# Large ribosomal subunit protein uL3-like (Rpl3l) in Mus musculus

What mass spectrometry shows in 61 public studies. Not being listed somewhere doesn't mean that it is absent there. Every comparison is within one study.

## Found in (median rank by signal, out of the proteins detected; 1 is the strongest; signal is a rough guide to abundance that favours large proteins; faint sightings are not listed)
muscle	rank 390 of 2200 (2 studies, 360 to 410)
skeletal muscle fibers	rank 310 of 1000 (2 studies, 250 to 370)
quadriceps muscle	rank 540 of 3100 (3 studies, 440 to 1100)
cardiomyocytes	rank 690 of 3900 (2 studies, 400 to 980)
right ventricle	rank 780 of 4900 (3 studies, 370 to 1400)
left ventricle	rank 920 of 4900 (4 studies, 350 to 1400)
tibialis anterior muscle	rank 660 of 2500 (2 studies, 520 to 810)
soleus muscle	rank 950 of 5100 (2 studies, 670 to 1200)
gastrocnemius muscle	rank 860 of 4100 (3 studies, 800 to 1000)
heart	rank 900 of 4200 (21 studies, middle half 650 to 1200)
skeletal muscle	rank 790 of 2800 (11 studies, middle half 550 to 1200)
triceps brachii muscle	rank 670 of 2000 (1 study)
right atrium	rank 1200 of 5500 (2 studies, 1200 to 1300)
ileum	rank 1400 of 6100 (1 study)
left atrium	rank 1300 of 5300 (2 studies, 1200 to 1400)
distal colon	rank 1600 of 6000 (1 study)
pluripotent stem cells	rank 2100 of 7000 (1 study)
heart infarct border zone	rank 1600 of 2900 (1 study)
proximal colon	rank 2300 of 5900 (1 study)
cytotoxic T cells	rank 2800 of 6800 (2 studies, 2400 to 3200)
rectus femoris muscle	rank 1800 of 2700 (1 study)
thoracic aorta	rank 5200 of 7900 (1 study)

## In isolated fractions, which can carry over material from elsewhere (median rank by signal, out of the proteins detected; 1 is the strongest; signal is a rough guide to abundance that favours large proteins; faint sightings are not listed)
heart left ventricle, soluble fraction	rank 220 of 3800 (1 study)
cultured cancer cell lines, extracellular vesicles	rank 220 of 1400 (1 study)
heart, membranes	rank 310 of 2700 (1 study)
bone marrow, cytoplasm	rank 880 of 8000 (1 study)
skeletal muscle, insoluble fraction	rank 510 of 1800 (1 study)
inferior colliculus, synaptosome-enriched P2 fraction	rank 940 of 4700 (1 study)

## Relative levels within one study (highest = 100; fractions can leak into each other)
left ventricle 100, right ventricle 92, right atrium 14, left atrium 12
heart 100, skeletal muscle 66

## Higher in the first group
back skin of adult mice; anti-IL-17RA antibody vs vehicle gel, both with imiquimod: 1.5-fold (n=6)

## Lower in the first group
distal colon of mice; treated vs untreated: 1.6-fold (n=8)
polysome fraction from the heart of adult mice; Rpl3l knockout vs wild type: quantified only in wild type (n=3)
heart tissue of mice; heterozygous Chchd10 mutant knock-in vs wild type: 4.5-fold (n=4)
hearts of mice; AAV wild-type Rbm20 vs PBS, in wild-type mice: 1.7-fold (n=4)
hearts of mice; Rbm20-R636Q homozygous (DCM) vs wild type, both given PBS: 1.4-fold (n=4)
tibialis anterior skeletal muscle of adult mice; p300/CBP double knockout (day 5) vs wild type: 1.4-fold (n=3)

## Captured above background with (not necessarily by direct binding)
TRAP eluates from hearts of RiboTag mice; HA ribosome pull-down vs control without HA, sham surgery: 35-fold (n=4)
TRAP eluates from hearts of RiboTag mice; HA ribosome pull-down vs control without HA, after transverse aortic constriction: 56-fold (n=4)

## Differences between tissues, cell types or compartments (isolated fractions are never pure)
heart tissue of mice; left atrium vs left ventricle: 8.6-fold lower (n=3)
heart tissue of mice; right atrium vs right ventricle: 5.9-fold lower (n=3)